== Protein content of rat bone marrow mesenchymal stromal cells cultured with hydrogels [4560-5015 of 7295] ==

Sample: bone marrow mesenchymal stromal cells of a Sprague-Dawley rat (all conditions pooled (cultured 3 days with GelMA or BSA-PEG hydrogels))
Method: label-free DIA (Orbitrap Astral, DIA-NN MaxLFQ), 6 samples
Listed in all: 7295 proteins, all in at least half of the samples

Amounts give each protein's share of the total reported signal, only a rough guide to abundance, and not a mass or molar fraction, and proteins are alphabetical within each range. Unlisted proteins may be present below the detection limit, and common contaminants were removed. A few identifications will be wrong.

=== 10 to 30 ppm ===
gene_name,protein_id,protein
Aatf,Q9QYW0,Protein AATF
Abcb1,P43245,ATP-dependent translocase ABCB1
Abcb1b,G3V9J6,"ATP-binding cassette, subfamily B (MDR/TAP), member 1B"
Abcg3l4,Q498U1,"ATP-binding cassette, subfamily G (WHITE), member 3-like 4"
Abhd5,Q6QA69,1-acylglycerol-3-phosphate O-acyltransferase ABHD5
AC132020.1,A0A8I6A554,"28S ribosomal protein S36, mitochondrial"
Acaca,A0A8I6A239,Acetyl-CoA carboxylase 1
Ace,P47820,Angiotensin-converting enzyme
Acot8,Q8VHK0,Acyl-coenzyme A thioesterase 8
Adamts5,G3V673,"ADAM metallopeptidase with thrombospondin type 1 motif, 5"
Adgre5,A0A8I6G2Z6,Adhesion G protein-coupled receptor E5
Agap1,A0A0G2K847,"ArfGAP with GTPase domain, ankyrin repeat and PH domain 1"
Akap10,A0A8I5ZY40,A-kinase anchoring protein 10
Akap13,F1M3G7,A-kinase anchor protein 13
Akap8,Q63014,A-kinase anchor protein 8
Akap8l,A0A8I6AV30,A-kinase anchoring protein 8 like
Akap9,A0A8I6AIG6,A-kinase anchoring protein 9
Aldh16a1,A0A8I6GLW4,"Aldehyde dehydrogenase 16 family, member A1"
Alg10b,O88788,"Dol-P-Glc:Glc(2)Man(9)GlcNAc(2)-PP-Dol alpha-1,2-glucosyltransferase"
Alg11,D3ZCQ2,"GDP-Man:Man(3)GlcNAc(2)-PP-Dol alpha-1,2-mannosyltransferase"
Alg3,M0R7D2,"Dol-P-Man:Man(5)GlcNAc(2)-PP-Dol alpha-1,3-mannosyltransferase"
Amph,O08838,Amphiphysin
Angptl2,G3V862,Angiopoietin-like 2
Ankle2,Q7TP65,Ankyrin repeat and LEM domain-containing protein 2
Aox2,Q5QE78,Aldehyde oxidase 2
Apba3,O70248,Amyloid-beta A4 precursor protein-binding family A member 3
Apbb1,P46933,Amyloid beta precursor protein binding family B member 1
Aplf,F6Q5G6,Aprataxin and PNKP like factor
Arhgap24,Q5U2Z7,Rho GTPase-activating protein 24
Arhgef11,A0A8I5ZXJ6,Rho guanine nucleotide exchange factor 11
Arid1b,A0A0G2JVD3,AT-rich interaction domain 1B
Armcx2,Q642B5,"Armadillo repeat containing, X-linked 2"
Asgr1,P02706,Asialoglycoprotein receptor 1
Atg16l1,D3ZFK6,Autophagy related 16-like 1
Atg5,Q3MQ06,Autophagy protein 5
Atg7,Q641Y5,Ubiquitin-like modifier-activating enzyme ATG7
Atp8b2,A0A8I5Y9D1,Phospholipid-transporting ATPase
B4gat1,D3ZHA1,"Beta-1,4-glucuronyltransferase 1"
Bace1,P56819,Beta-secretase 1
Bag5,Q5QJC9,BAG family molecular chaperone regulator 5
Baiap2,Q6GMN2,BAR/IMD domain-containing adapter protein 2
Baiap2l1,Q3KR97,BAR/IMD domain-containing adapter protein 2-like 1
Bcar1,F1LVA8,"BCAR1 scaffold protein, Cas family member"
Bcl9l,A0A8I6GJW6,BCL9 like
Bicc1,D3ZDJ9,BicC family RNA binding protein 1
Bltp1,A0A096MJT6,Bridge-like lipid transfer protein family member 1
Bms1,A0A096MJ94,BMS1 ribosome biogenesis factor
Bnip3l,A0A8I6AG85,BCL2 interacting protein 3 like
Bod1l1,M0RC54,Biorientation of chromosomes in cell division 1-like 1
Brd2,Q6MGA9,Bromodomain-containing protein 2
Brd8,E9PTN1,Bromodomain containing 8
Btd,Q5FVF9,Biotinidase
C1h11orf98,A0A8I5Y8U8,Similar to human chromosome 11 open reading frame 98
C5h1orf50,D4A7G9,Similar to chromosome 1 open reading frame 50
Caap1,G3V6Y7,Caspase activity and apoptosis inhibitor 1
Capn8,Q78EJ9,Calpain-8
Cbx8,A6HL67,Chromobox 8
Ccdc115,B2GV96,Coiled-coil domain containing 115
Ccdc12,D4A4Z0,Coiled-coil domain containing 12
Ccdc124,D3ZUL1,Coiled-coil domain containing 124
Ccdc50,Q810U0,Coiled-coil domain-containing protein 50
Ccdc51,Q5PPN7,Mitochondrial potassium channel
Ccdc86,Q5XIB5,Coiled-coil domain-containing protein 86
Ccdc91,Q6AY97,Coiled-coil domain-containing protein 91
Cd200,P04218,OX-2 membrane glycoprotein
Cdc40,B2RYC1,Cdc40 protein
Cdk13,F1M1X9,Cyclin-dependent kinase 13
Cdk5rap2,Q9JLH5,CDK5 regulatory subunit-associated protein 2
Cdk9,Q641Z4,Cyclin-dependent kinase 9
Cdkn1b,O08769,Cyclin-dependent kinase inhibitor 1B
Cebpb,P21272,CCAAT/enhancer-binding protein beta
Cep170b,D4A1G8,Centrosomal protein 170B
Cetn2,G3V9W0,Centrin 2
Chd2,A0A0G2KA92,DNA helicase
Chmp4bl1,D4A9Z8,Chromatin modifying protein 4B-like 1
Ciao2b,D3Z8Q7,Cytosolic iron-sulfur assembly component 2B
Cic,A0A8I6APH0,Capicua transcriptional repressor
Clasp1,F1LNR0,Cytoplasmic linker associated protein 1
Clasp2,A0A8L2UIH1,Cytoplasmic linker associated protein 2
Clcn5,P51796,H(+)/Cl(-) exchange transporter 5
Clic2,Q5M883,Chloride intracellular channel protein 2
Cmc2,D4A471,COX assembly mitochondrial protein
Cnnm3,D4ACK7,Metal transporter
Coro2b,F1LMV9,Coronin
Creb1,P15337,Cyclic AMP-responsive element-binding protein 1
Crim1,D4AEK3,Cysteine rich transmembrane BMP regulator 1
Crlf3,M0RDG7,Cytokine receptor-like factor 3
Csgalnact2,D4A5Z0,Hexosyltransferase
Csnk1a1,P97633,Casein kinase I isoform alpha
Cthrc1,Q8CG08,Collagen triple helix repeat-containing protein 1
Cul9,A0A0G2K652,Cullin 9
Cwc22,A0A8I6GJW5,Pre-mRNA-splicing factor CWC22 homolog
Cwc27,Q5XIB2,Spliceosome-associated protein CWC27 homolog
Dbr1,A6I2E0,Debranching RNA lariats 1
Dcaf5,G3V6K4,DDB1 and CUL4 associated factor 5
Dcp1a,A0A8I6APY3,5'-(N(7)-methylguanosine 5'-triphospho)-[mRNA] hydrolase
Dcps,Q8K4F7,m7GpppX diphosphatase
Dctn6,A0A8I5Y4I3,Dynactin subunit 6
Dcun1d5,Q5PPL2,DCN1-like protein 5
Ddhd2,A0A8I6AUM0,DDHD domain containing 2
Desi1,Q4KM30,Desumoylating isopeptidase 1
Dffa,Q498U6,DNA fragmentation factor subunit alpha
Dip2a,F1LZ43,Disco-interacting protein 2 homolog A
Dip2b,A0A0G2JY22,Disco-interacting protein 2 homolog B
Dnajb12,F7F4L4,DnaJ heat shock protein family (Hsp40) member B12
Dnajc7,A0A0G2K435,DnaJ heat shock protein family (Hsp40) member C7
Dvl1,Q9WVB9,Segment polarity protein dishevelled homolog DVL-1
Ebf1,Q63398,Transcription factor COE1
Efemp1,A0A8I6A1M7,EGF containing fibulin extracellular matrix protein 1
Egfr,G3V6K6,Receptor protein-tyrosine kinase
Eif2d,Q5PPG7,Eukaryotic translation initiation factor 2D
Elac2,A0A8I6AHK2,Zinc phosphodiesterase ELAC protein 2
Elp2,Q496Z0,Elongator complex protein 2
Eml3,D4A4R1,"Beta-1,3-glucuronyltransferase 3"
Eml4,A0A8I6A8G5,EMAP like 4
ENSRNOG00000066755,A0A8I5ZW75,Heterogeneous nuclear ribonucleoprotein F
ENSRNOG00000068931,A0A8I6APQ8,Peptidase M24 domain-containing protein
Epm2aip1,F1M471,EPM2A interacting protein 1
Ermp1,A0A8I5ZWD3,Endoplasmic reticulum metallopeptidase 1
Exoc2,A0A0G2K416,Exocyst complex component 2
Exoc5,P97878,Exocyst complex component 5
Exog,D3ZTW9,Exo/endonuclease G
Exosc2,D3ZBP3,Exosome component 2
Exosc3,D3ZT51,Ribosomal RNA-processing protein 40
Exosc5,F1LSX7,Exosome component 5
Exosc7,G3V6K3,Ribosomal RNA-processing protein 42
Fads3,A0A8I6A0M1,Fatty acid desaturase 3
Fam168a,A0A8I5ZR57,"Family with sequence similarity 168, member A"
Fmo4,Q8K4B7,Dimethylaniline monooxygenase [N-oxide-forming] 4
Fto,Q2A121,Alpha-ketoglutarate-dependent dioxygenase FTO
Fyttd1,Q7TQ84,UAP56-interacting factor
Galnt17,Q5CD99,Polypeptide N-acetylgalactosaminyltransferase
Galt,P43424,Galactose-1-phosphate uridylyltransferase
Gbe1,A0A0G2JTB2,"1,4-alpha-glucan branching enzyme"
Gde1,Q9JL55,Glycerophosphodiester phosphodiesterase 1
Get4,A0A8I6A965,Guided entry of tail-anchored proteins factor 4
Gga2,G3V8F7,"Golgi associated, gamma adaptin ear containing, ARF binding protein 2"
Ggct,D3ZPV8,Gamma-glutamyl cyclotransferase
Ggps1,Q6F596,Geranylgeranyl pyrophosphate synthase
Glce,D3ZIK0,heparosan-N-sulfate-glucuronate 5-epimerase
Gng11,P61954,Guanine nucleotide-binding protein G(I)/G(S)/G(O) subunit gamma-11
Gnptg,B0BNH1,N-acetylglucosamine-1-phosphate transferase subunit gamma
Gpatch8,A0A8I6G8E6,G patch domain containing 8
Gphn,A0A8I6AHG6,Gephyrin
Gramd4,A0A8I6A0A6,GRAM domain containing 4
Gripap1,A0A8I5ZSM8,GRIP1 associated protein 1
Grwd1,Q5XI13,Glutamate-rich WD repeat-containing protein 1
Gtf2b,P62916,Transcription initiation factor IIB
Gtf2e1,G3V992,General transcription factor IIE subunit 1
Gypc,Q6XFR6,Glycophorin-C
H1f10,D3ZIX4,H1.10 linker histone
Hbs1l,Q6AXM7,HBS1-like protein
Hebp2,D3ZHC4,Heme binding protein 2
Hgsnat,A0A8I5ZT54,Heparan-alpha-glucosaminide N-acetyltransferase
Hmbs,P19356,Porphobilinogen deaminase
Htra3,D3ZA76,Serine protease HTRA3
Hydin,F1LSN6,"Hydin, axonemal central pair apparatus protein"
Ikbkg,Q6TMG5,NF-kappa-B essential modulator
Il1r1,Q02955,Interleukin-1 receptor type 1
Il1rap,Q63621,Interleukin-1 receptor accessory protein
Imp4,Q5PQR5,U3 small nucleolar ribonucleoprotein protein IMP4
Inip,D3Z914,SOSS complex subunit C
Inpp1,A6INV6,Inositol polyphosphate-1-phosphatase
Insr,A0A8J8Y5N6,Tyrosine-protein kinase receptor
Isca1,Q80W96,"Iron-sulfur cluster assembly 1 homolog, mitochondrial"
Isca2,D4A4L5,Iron-sulfur cluster assembly 2
Isoc2,Q5U3Z3,Isochorismatase domain-containing protein 2
Isy1,Q6AYB3,Pre-mRNA-splicing factor ISY1 homolog
Itgb3,Q8R2H2,Integrin beta-3
Kdelr3,F1LPB5,ER lumen protein-retaining receptor
Kif1b,O88658,Kinesin-like protein KIF1B
Kpna2,Q6P6T9,Importin subunit alpha
Kri1,A0A0G2JXS2,Protein KRI1 homolog
Kti12,Q5I0L7,Protein KTI12 homolog
Kyat1,Q08415,Kynurenine--oxoglutarate transaminase 1
Ldah,Q5HZX7,Lipid droplet-associated hydrolase
Ldlrap1,A0A8L2PZA1,Low density lipoprotein receptor adaptor protein 1
Lix1l,Q5PQQ7,LIX1-like protein
LOC120096281,F1M6C7,Heterogeneous nuclear ribonucleoprotein A3-like
Lrrc40,G3V7I7,Leucine rich repeat containing 40
Lyar,Q6AYK5,Cell growth-regulating nucleolar protein
Man2a2,D4A4J3,Alpha-mannosidase
Man2b2,Q7TP34,Ab2-450
Man2c1,F1LPQ3,alpha-mannosidase
Manea,Q5GF25,"Glycoprotein endo-alpha-1,2-mannosidase"
Map2k2,P36506,Dual specificity mitogen-activated protein kinase kinase 2
Map2k6,Q925D6,mitogen-activated protein kinase kinase
Map3k20,D4AE17,Mitogen-activated protein kinase kinase kinase 20
Mbd1,A0A8I6A3W5,Methyl-CpG binding domain protein 1
Mboat7,G3V7N6,Lysophospholipid acyltransferase 7
Mcc,A0A0G2K098,MCC regulator of WNT signaling pathway
Mcm7,A6KSS8,DNA replication licensing factor MCM7
Mcm9,F1M5F3,DNA helicase MCM9
Mcoln1,A0A8I6AQ69,Mucolipin TRP cation channel 1
Mcts1,Q4G009,Malignant T-cell-amplified sequence 1
Mcur1,D3ZEJ2,Mitochondrial calcium uniporter regulator 1
Med1,A0A8I6AC46,Mediator of RNA polymerase II transcription subunit 1
Mettl13,A0A8I5ZV13,"Methyltransferase 13, eEF1A lysine and N-terminal methyltransferase"
Mgarp,D4A4W7,Mitochondria-localized glutamic acid-rich protein
Mgmt,P24528,Methylated-DNA--protein-cysteine methyltransferase
Mical2,A0A8I5ZXM8,F-actin monooxygenase
Mideas,D4ACA6,Mitotic deacetylase associated SANT domain protein
Mlst8,A0A8I5ZL90,Target of rapamycin complex subunit LST8
Mmab,M0R959,Metabolism of cobalamin associated B
Mon2,D3ZCG3,Protein MON2 homolog
Mospd2,A0A0G2K8D1,Motile sperm domain containing 2
Mphosph10,G3V968,U3 small nucleolar ribonucleoprotein protein MPP10
Mrpl18,A0A8I5Y0J7,Mitochondrial ribosomal protein L18
Mrpl32,D4AEG6,Large ribosomal subunit protein bL32m
Mrpl35,A0A8I5Y039,Large ribosomal subunit protein bL35m
Mrpl44,A6JW80,Large ribosomal subunit protein mL44
Mrpl46,Q5RK00,Large ribosomal subunit protein mL46
Mrps18c,A0A8I5ZU14,Mitochondrial ribosomal protein S18C
Mrps21,B2RYT0,Mitochondrial ribosomal protein S21
Mrrf,Q5RKI9,"Ribosome-recycling factor, mitochondrial"
Msra,Q923M1,Mitochondrial peptide methionine sulfoxide reductase
Mta3,A0A0G2JTK6,"Metastasis associated 1 family, member 3"
Mtmr1,A0A0G2JUZ0,"Phosphatidylinositol-3,5-bisphosphate 3-phosphatase"
Mtmr2,A0A8I5ZTB8,Myotubularin-related protein 2
Mtmr6,A0A0G2JXT6,"Phosphatidylinositol-3,5-bisphosphate 3-phosphatase MTMR6"
Mtor,P42346,Serine/threonine-protein kinase mTOR
Mtrf1l,Q4V7E5,"Peptide chain release factor 1-like, mitochondrial"
Mtss2,A0A8I5ZL76,MTSS I-BAR domain containing 2
Myo5c,F1M111,Myosin VC
Myo9b,A0A8L2QNB6,Myosin IXb
Naa25,A0A0G2K9Q3,"N(alpha)-acetyltransferase 25, NatB auxiliary subunit"
Naa35,Q6DKG0,"N-alpha-acetyltransferase 35, NatC auxiliary subunit"
Naa50,A0A8J8Y925,N-alpha-acetyltransferase 50
Nab2,A0A8I6B288,Ngfi-A binding protein 2
Ncbp1,Q56A27,Nuclear cap-binding protein subunit 1
Ncbp3,D3ZXL5,Nuclear cap-binding protein subunit 3
Ncdn,O35095,Neurochondrin
Ndst1,Q02353,Bifunctional heparan sulfate N-deacetylase/N-sulfotransferase 1
Ndufaf2,A0A0G2JZF6,NADH:ubiquinone oxidoreductase complex assembly factor 2
Nedd1,D3ZAH3,NEDD1 gamma-tubulin ring complex targeting factor
Nelfb,D4ACV0,Negative elongation factor complex member B
Nemf,A0A8I6A2E1,Nuclear export mediator factor
Nfx1,D4AE50,"Nuclear transcription factor, X-box binding 1"
Nfyc,Q62725,Nuclear transcription factor Y subunit gamma
Nme3,G3V816,Nucleoside diphosphate kinase
Nmt2,A0A8I6A8X5,Glycylpeptide N-tetradecanoyltransferase
Npr1,P18910,Atrial natriuretic peptide receptor 1
Npr2,P16067,Atrial natriuretic peptide receptor 2
Nr2f2,O09018,COUP transcription factor 2
Nrbp1,A0A8I6GDA0,Nuclear receptor binding protein 1
Nrdc,D3ZQ59,Nardilysin convertase
Nt5c2,A0A8I6B4G3,"5'-nucleotidase, cytosolic II"
Nub1,A0A8I6A4A9,Negative regulator of ubiquitin-like proteins 1
Ocrl,D3ZGS3,Inositol polyphosphate 5-phosphatase OCRL
Ogfod3,Q5M843,2-oxoglutarate and iron-dependent oxygenase domain-containing protein 3
Osbpl9,A0A8I6A0M2,Oxysterol-binding protein
Otulin,B0BMY6,ubiquitinyl hydrolase 1
Pacs2,D3ZJG4,Phosphofurin acidic cluster sorting protein 2
Paip2,Q6AXZ0,Polyadenylate-binding protein-interacting protein 2
Pak4,B5DF62,non-specific serine/threonine protein kinase
Pard3,Q9Z340,Partitioning defective 3 homolog
Pars2,Q5M7W7,"Probable proline--tRNA ligase, mitochondrial"
Pcbp4,D3ZCS3,Poly(rC) binding protein 4
Pcid2,F1MAF5,PCI domain-containing protein 2
Pdcl,Q63737,Phosducin-like protein
Pdgfd,Q9EQT1,Platelet-derived growth factor D
Pdp2,O88484,"[Pyruvate dehydrogenase [acetyl-transferring]]-phosphatase 2, mitochondrial"
Pds5b,Q6TRW4,Sister chromatid cohesion protein PDS5 homolog B
Phf14,A0A0G2K7P2,PHD finger protein 14
Phf6,D3ZQV8,PHD finger protein 6
Phrf1,Q63625,PHD and RING finger domain-containing protein 1
Pikfyve,A0A8I6AAS9,1-phosphatidylinositol-3-phosphate 5-kinase
Pip4k2b,O88377,Phosphatidylinositol 5-phosphate 4-kinase type-2 beta
Pip5k1a,A0A8I6A5T8,"Phosphatidylinositol-4-phosphate 5-kinase, type 1, alpha"
Pkig,F7F4X2,cAMP-dependent protein kinase inhibitor gamma
Pkn2,F1LPA4,protein kinase C
Pla2g6,A0A8L2Q8C9,phospholipase A2
Plekhb2,A0A8I6AN59,Pleckstrin homology domain containing B2
Plekhm2,A0A8I6A4P1,Pleckstrin homology and RUN domain containing M2
Pmm1,A6HT35,Phosphomannomutase
Pnisr,F1MAQ8,PNN interacting serine and arginine rich protein
Pold2,Q6AXY4,DNA polymerase delta subunit 2
Pole3,Q642A5,DNA polymerase epsilon subunit 3
Pomt2,Q14U74,Dolichyl-phosphate-mannose--protein mannosyltransferase
Pop1,A0A0G2K4R5,"POP1 homolog, ribonuclease P/MRP subunit"
Ppp1r21,F1LYZ8,Protein phosphatase 1 regulatory subunit 21
Ppp2r5c,A0A8I6AAX1,Serine/threonine-protein phosphatase 2A 56 kDa regulatory subunit
Ppp6r3,F1MAH5,"Protein phosphatase 6, regulatory subunit 3"
Ppt2,O70489,Lysosomal thioesterase PPT2
Pptc7,D4A520,Protein phosphatase
Ppwd1,D3ZVP6,Peptidylprolyl isomerase domain and WD repeat containing 1
Prcc,B2RYA6,Proline rich mitotic checkpoint control factor
Prmt8,F1LWG2,Protein arginine methyltransferase 8
Prr14,A0A8I6ACP9,Proline rich 14
Prr3,Q6MG07,Proline-rich protein 3
Prss35,F1LLW4,Inactive serine protease 35
Prtfdc1,F7F5F6,Hypoxanthine phosphoribosyltransferase
Prune1,Q6AYG3,Exopolyphosphatase PRUNE1
Psmd10,A0A8I5ZXW8,"Proteasome 26S subunit, non-ATPase 10"
Psmg1,D4AAH6,Proteasome assembly chaperone 1
Psmg2,D3ZAQ4,Proteasome assembly chaperone 2
Ptdss2,B2GV22,Phosphatidylserine synthase 2
Ptpn2,A0A8I6AMA6,Tyrosine-protein phosphatase non-receptor type
Ptprm,A0A8I5ZPJ0,protein-tyrosine-phosphatase
Ptrh1,D3ZI43,peptidyl-tRNA hydrolase
Pum3l1,M0R548,"Similar to DNA segment, Chr 19, Brigham & Womens Genetics 1357 expressed"
Pus7,A0A8I5ZQ13,Pseudouridine synthase 7
Rab11a,P62494,Ras-related protein Rab-11A
Rab3a,P63012,Ras-related protein Rab-3A
Rab4a,P05714,Ras-related protein Rab-4A
Rabgef1,A0A8I6ABA8,RAB guanine nucleotide exchange factor 1
Rasa1,P50904,Ras GTPase-activating protein 1
Rbbp5,D3ZC01,"RB binding protein 5, histone lysine methyltransferase complex subunit"
Rbbp6,G3V953,"RB binding protein 6, ubiquitin ligase"
Rbm28,D4A5K7,RNA binding motif protein 28
Rbm45,G3V9K8,RNA binding motif protein 45
Retreg3,B2GV94,Fam134c protein
Rhod,D4ADM8,Ras homolog family member D
Ric8a,Q80ZG1,Chaperone Ric-8A
Riox1,D3ZU57,Ribosomal oxygenase 1
Ripor1,Q4FZU8,Rho family-interacting cell polarization regulator 1
Rmdn2,Q498D5,Regulator of microtubule dynamics protein 2
Rnf114,Q6J2U6,E3 ubiquitin-protein ligase RNF114
Rnf121,A0A8I5Y7M3,Ring finger protein 121
Rnf2,A0A8I6GLZ9,E3 ubiquitin-protein ligase RING2
Rpa1,A0A8I5ZL77,Replication protein A subunit
Rpa2,Q63528,Replication protein A 32 kDa subunit
Rpf1,F1MA20,Ribosome production factor 1
Rpf2,B0BN82,Ribosome production factor 2 homolog
Rpl7l1,D4A1K2,Ribosomal protein L7-like 1
Rprd2,A0A8I6AHR3,Regulation of nuclear pre-mRNA domain containing 2
Rps6ka2,A0A8I6AWJ2,Ribosomal protein S6 kinase
Rptor,D3ZDU2,"Regulatory associated protein of MTOR, complex 1"
Rsl24d1,Q6P6G7,Probable ribosome biogenesis protein RLP24
Runx1,Q63046,Runt-related transcription factor 1
S100a16,A6J6P2,S100 calcium binding protein A16
Samd4a,A0A0G2JUK8,Protein Smaug homolog 1
Sap130,D3ZLP9,Sin3A associated protein 130
Scaf1,Q63624,"Splicing factor, arginine/serine-rich 19"
Selenoo,A0A0G2K1N9,Selenoprotein O
Septin10,Q5PQK1,Septin-10
Serpina3k,P05545,Serine protease inhibitor A3K
Sft2d3,D3ZV26,Vesicle transport protein
Sgpp1,F1LPB0,Sphingosine-1-phosphate phosphatase 1
Sh3kbp1,M0RBZ7,SH3 domain-containing kinase-binding protein 1
Shc1,G3V8S2,SHC-transforming protein 1
Sike1,Q5FWT9,Suppressor of IKBKE 1
Slc11a2,A0A140TAD8,Solute carrier family 11 member 2
Slc12a6,A0A8I5ZZ36,"Solute carrier family 12, member 6"
Slc16a4,Q5U2P9,"Solute carrier family 16, member 4"
Slc1a3,P24942,Excitatory amino acid transporter 1
Slc25a32,A0A8I5Y115,Solute carrier family 25 member 32
Slc26a11,F1M067,Solute carrier family 26 member 11
Slc30a5,D3ZY54,Zinc transporter
Slc46a1,Q5EBA8,Proton-coupled folate transporter
Slc9a6,D3ZJ86,Sodium/hydrogen exchanger 6
Slu7,Q80ZG5,Pre-mRNA-splicing factor SLU7
Smad2,O70436,Mothers against decapentaplegic homolog 2
Smg9,Q5PQS6,Nonsense-mediated mRNA decay factor SMG9
Smoc1,A0A8I5ZYF0,SPARC related modular calcium binding 1
Smpd4,A0A8I6ADG7,Sphingomyelin phosphodiesterase 4
Sod3,Q08420,Extracellular superoxide dismutase [Cu-Zn]
Spr,P18297,Sepiapterin reductase
Spryd3,F1M7P8,SPRY domain containing 3
Sra1,Q6QGW5,Steroid receptor RNA activator 1
Srpk1,Q4KLN3,non-specific serine/threonine protein kinase
Ss18,A0A0G2K431,SS18 subunit of BAF chromatin remodeling complex
St3gal6,Q569D2,"Type 2 lactosamine alpha-2,3-sialyltransferase"
Stat6,A0A0G2K2M3,Signal transducer and activator of transcription
Sts,G3V9E5,Steroid sulfatase
Stx18,Q68FW4,Syntaxin-18
Stxbp2,Q62753,Syntaxin-binding protein 2
Syf2,Q4QRB2,Pre-mRNA-splicing factor SYF2
Tab1,A0A0U1RRU5,TGF-beta activated kinase 1/MAP3K7 binding protein 1
Taf9,Q5BKE0,Transcription initiation factor TFIID subunit 9
Taok3,Q53UA7,Serine/threonine-protein kinase TAO3
Tatdn1,A0A8I5Y226,Deoxyribonuclease TATDN1
Tbc1d10b,D3ZSY8,"TBC1 domain family, member 10b"
Tbc1d5,A0A0G2K712,"TBC1 domain family, member 5"
Tbcd,F1M1D5,Tubulin-specific chaperone D
Tbcel,Q5PQJ7,Tubulin-specific chaperone cofactor E-like protein
Tbck,A0A0G2K9Q0,TBC1 domain containing kinase
Tbx15,D3ZJ07,T-box transcription factor 15
Tent5a,D3ZH34,polynucleotide adenylyltransferase
Tfe3,A0A8I5ZPP5,Transcription factor binding to IGHM enhancer 3
Thbs4,A0A0G2K7L8,Thrombospondin 4
Them7,A0A0G2JYZ9,Thioesterase superfamily member 7
Thtpa,Q8CGV7,Thiamine-triphosphatase
Timm21,Q5U2X7,Mitochondrial import inner membrane translocase subunit Tim21
Tinagl1,Q9EQT5,Tubulointerstitial nephritis antigen-like
Tle3,Q9JIT3,Transducin-like enhancer protein 3
Tmem160,D3ZZU4,Transmembrane protein 160
Tmem63a,A0A0G2JVY4,Transmembrane protein 63a
Tmem87b,D4A7B6,Transmembrane protein 87B
Tpmt,Q9Z0T0,Thiopurine S-methyltransferase
Trabd,D3ZML4,TraB domain containing
Trappc11,D3ZHI8,Trafficking protein particle complex subunit 11
Trappc6b,D3ZES2,Trafficking protein particle complex subunit 6B
Trmt2a,A0A8I5ZNM4,tRNA (uracil(54)-C(5))-methyltransferase
Trmt5,A0A0G2JU45,tRNA (guanine(37)-N1)-methyltransferase
Trmt61a,Q6AY46,tRNA (adenine(58)-N(1))-methyltransferase catalytic subunit TRMT61A
Trpm7,Q925B3,Transient receptor potential cation channel subfamily M member 7
Tsc2,A0A8I6AG49,TSC complex subunit 2
Tsku,Q6QMY6,Tsukushi
Tsr1,D3ZEM8,Pre-rRNA-processing protein TSR1 homolog
Tubgcp2,A6HXD6,Gamma-tubulin complex component
Txndc9,Q8K581,Thioredoxin domain-containing protein 9
Tyw1,A0A8I6AB63,tRNA 4-demethylwyosine synthase (AdoMet-dependent)
Ube2v2,Q7M767,Ubiquitin-conjugating enzyme E2 variant 2
Ube4b,A0A8I6G4J1,Ubiquitin conjugation factor E4
Ubl7,F7EYJ2,Ubiquitin-like 7
Ubr2,A0A8I5YBG5,E3 ubiquitin-protein ligase
Ugt2b34l1,F1LTB8,UDP-glucuronosyltransferase
Upf3b,A0A0U1RRP3,"UPF3B, regulator of nonsense mediated mRNA decay"
Usf2,Q63665,Upstream stimulatory factor 2
Usp19,A0A8I6AF46,ubiquitinyl hydrolase 1
Usp40,D3ZL95,ubiquitinyl hydrolase 1
Usp8,D3ZN39,ubiquitinyl hydrolase 1
Utp18,A0A8I5ZPJ9,UTP18 small subunit processome component
Uvrag,D3ZKE1,UV radiation resistance associated
Vcpip1,Q8CF97,Deubiquitinating protein VCPIP1
Vegfd,G3V9S8,Vascular endothelial growth factor D
Vezf1,F1M8R0,Vascular endothelial zinc finger 1
Vma21,D3ZM03,Vacuolar ATPase assembly factor VMA21
Vps51,F1M4I4,Vacuolar protein sorting-associated protein 51 homolog
Vps52,O55166,Vacuolar protein sorting-associated protein 52 homolog
Wdfy3,A0A0G2K9M4,WD repeat and FYVE domain containing 3
Wdr33,F1LT09,WD repeat domain 33
Wdr70,Q5EB92,WD repeat-containing protein 70
Wdr89,Q5FVP5,WD repeat-containing protein 89
Wfs1,E9PT53,Wolframin ER transmembrane glycoprotein
Wiz,A0A8I6AH19,WIZ zinc finger
Wnk2,A0A8I6AC38,non-specific serine/threonine protein kinase
Wnt5a,Q9QXQ7,Protein Wnt-5a
Wtap,D3ZPY0,Pre-mRNA-splicing regulator WTAP
Xirp1,A0A8I5YBK9,Xin actin-binding repeat containing 1
Xpot,D3ZZ62,Exportin-T
Xpot,A0A8I6AHQ9,Exportin-T
Yars2,Q5I0L3,"Tyrosine--tRNA ligase, mitochondrial"
Yipf2,Q5XIT3,Protein YIPF2
Yipf5,Q5XID0,Protein YIPF5
Ythdf2,E9PU11,YTH domain-containing family protein
Yy1,Q8CHJ4,Transcription factor YY1
Zbtb20,D4A1U1,Zinc finger and BTB domain containing 20
Zc3h13,E9PSN4,Zinc finger CCCH type containing 13
Zc3h18,A0A8I5ZUH8,Zinc finger CCCH-type containing 18
Zc3h7b,A0A0G2K214,Zinc finger CCCH-type containing 7B
Zdhhc17,E9PTT0,Palmitoyltransferase ZDHHC17
Zdhhc3,Q2TGK3,Palmitoyltransferase ZDHHC3
Zeb2,A0A8I5YC43,Zinc finger E-box binding homeobox 2
Zfp706,A0A0G2K1A1,Zinc finger protein 706
Zfp771,F1M1R7,Zinc finger protein 771
Zfp91,A0A8I6AEZ3,Zinc finger protein 91
Zftraf1,P0DW89,Zinc finger TRAF-type-containing protein 1
Zfyve16,D4ADF6,Zinc finger FYVE-type containing 16
Zfyve21,A0A8I6AFN3,Zinc finger FYVE-type containing 21
Zhx3,Q80Z36,Zinc fingers and homeoboxes protein 3
Zmynd8,A0A0G2K9F7,"Zinc finger, MYND-type containing 8"
Znrf2,M0RBD9,RING-type E3 ubiquitin transferase
Zpr1,A0A8I6GME8,ZPR1 zinc finger
Zwint,Q8VIL3,Outer kinetochore KNL1 complex subunit ZWINT